**STUB1 – STIP1 homology and U-box containing protein 1, Sus scrofa**

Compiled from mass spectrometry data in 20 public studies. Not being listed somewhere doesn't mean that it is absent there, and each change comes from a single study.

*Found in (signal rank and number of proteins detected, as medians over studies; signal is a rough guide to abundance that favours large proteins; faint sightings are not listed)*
- granulosa cells | rank 690 of 4300 (1 study)
- pancreatic ductal organoids | rank 1100 of 8300 (1 study)
- oocytes | rank 510 of 1700 (1 study)
- endometrium | rank 1300 of 5100 (1 study)
- cecum | rank 1200 of 3500 (1 study)
- distal colon | rank 1200 of 3200 (1 study)
- breast | rank 970 of 2200 (1 study)
- sperm | rank 740 of 1300 (1 study)
- caudate nucleus | rank 1500 of 5100 (1 study)
- stomach pylorus | rank 1300 of 3000 (1 study)
- duodenum | rank 1400 of 3500 (1 study)
- stomach fundus | rank 1200 of 2400 (1 study)
- jejunum | rank 1500 of 3500 (1 study)
- ileum | rank 1500 of 3300 (1 study)
- IPEC-J2 cells | rank 1200 of 2000 (1 study)
- skeletal muscle | rank 1500 of 3000 (1 study)
- cerebral cortex | rank 1800 of 4600 (1 study)
- proximal colon | rank 1800 of 3500 (1 study)
- IPEC-J2 cells (Sus scrofa with Salmonella enterica) | rank 1400 of 2100 (1 study)
- right ventricle | rank 2300 of 5000 (1 study)
- anterior pituitary cells | rank 2600 of 6400 (1 study)
- left ventricle | rank 2300 of 5000 (1 study)
- liver | rank 2600 of 5600 (1 study)
- right atrium | rank 2700 of 5200 (1 study)
- pancreas | rank 3000 of 6500 (2 studies, 3000 to 3100)
- left atrium | rank 2800 of 5200 (1 study)
- lung | rank 2700 of 4600 (1 study)
- pituitary gland | rank 3300 of 6400 (1 study)
- longissimus dorsi muscle | rank 3100 of 5100 (1 study)
- lung | rank 4100 of 6100 (1 study)

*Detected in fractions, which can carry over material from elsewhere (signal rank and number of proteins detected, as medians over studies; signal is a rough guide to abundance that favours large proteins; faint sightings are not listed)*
- seminal plasma, extracellular vesicles | rank 290 of 970 (1 study)